Title: PA 18:1_18:1

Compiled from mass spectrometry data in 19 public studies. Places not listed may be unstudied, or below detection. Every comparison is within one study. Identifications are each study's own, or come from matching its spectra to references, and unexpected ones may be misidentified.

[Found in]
• brain (Mus musculus): 2 studies
• liver (Mus musculus): 2 studies
• latex (Hevea brasiliensis): 1 study
• latex (Hevea guianensis): 1 study
• latex (Hevea pauciflora): 1 study
• latex (Hevea spruceana): 1 study
• blood plasma (Homo sapiens): 1 study
• tongue (Homo sapiens): 1 study
• cerebrospinal fluid (Homo sapiens): 1 study
• A375 cells (Homo sapiens): 1 study
• A549 cells (Homo sapiens): 1 study
• A549 cells (Homo sapiens with Rickettsia parkeri): 1 study
• hippocampus (Homo sapiens): 1 study
• HCT116 spheroids (Homo sapiens): 1 study
• HT-29 spheroids (Homo sapiens): 1 study
• MIA PaCa-2 cells (Homo sapiens): 1 study
• iPSC-derived microglia (Homo sapiens): 1 study
• HAP1 cells (Homo sapiens): 1 study
• basal ganglia (Mus musculus): 1 study
• cerebellum (Mus musculus): 1 study
• medulla (Mus musculus): 1 study
• midbrain (Mus musculus): 1 study
• pons (Mus musculus): 1 study
• thalamus (Mus musculus): 1 study
• liver tumor (Mus musculus): 1 study
• microglia (Mus musculus): 1 study
• bone marrow-derived macrophages (Mus musculus): 1 study
• cortex (Mus musculus): 1 study
• blood plasma (Rattus norvegicus): 1 study

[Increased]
• LPS plus IFNγ vs untreated — bone marrow-derived macrophages from mice — 2.9x (n=4)
• 16 weeks vs 3 weeks old — cerebellum of male and female C57BL/6NCrl mice — 3.5x (n=16)
• 16 weeks vs 3 weeks old — cerebral cortex of male and female C57BL/6NCrl mice — 9.1x (n=16)

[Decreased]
• vemurafenib-resistant vs parental — human A375 melanoma cells — 1.7x (n=4)
• cerulenin (IC50, 48 h) vs control — human HCT 116 colorectal cancer spheroids — 1.5x (n=5)

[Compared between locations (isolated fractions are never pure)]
• cerebellum vs cerebral cortex, both 16 weeks old — Mus musculus — 9.3x higher (n=16)